## Chlamydomonas reinhardtii EF-hand domain-containing protein (CHLRE_01g016300v5)

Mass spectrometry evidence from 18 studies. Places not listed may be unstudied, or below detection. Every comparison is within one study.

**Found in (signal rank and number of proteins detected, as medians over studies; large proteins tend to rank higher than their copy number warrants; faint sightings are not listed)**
cultured cells; no. 670 of 2400 (14 studies, middle half 560 to 790)

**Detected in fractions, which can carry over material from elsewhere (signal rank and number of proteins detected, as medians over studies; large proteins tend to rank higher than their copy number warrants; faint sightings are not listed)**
cultured cells, thylakoid membranes; no. 200 of 1300 (1 study)
cultured cells, thylakoids; no. 280 of 2200 (1 study)
thylakoids, BN-PAGE gel region; no. 230 of 820 (1 study)

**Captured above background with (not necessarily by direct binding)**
uL5c-HA pull-down vs untagged control, both at 25 °C [anti-HA pull-downs of plastid ribosomes (uL5c-HA) from Chlamydomonas reinhardtii CC-1690 cells vs anti-HA pull-downs from Chlamydomonas reinhardtii CC-1690 cells without HA-tagged protein]: quantified only in L5-HA 25C (n=3)
uL5c-HA pull-down vs untagged control, both after 15 min at 40 °C [anti-HA pull-downs of plastid ribosomes (uL5c-HA) from Chlamydomonas reinhardtii CC-1690 cells vs anti-HA pull-downs from Chlamydomonas reinhardtii CC-1690 cells without HA-tagged protein]: 7.1-fold (n=3)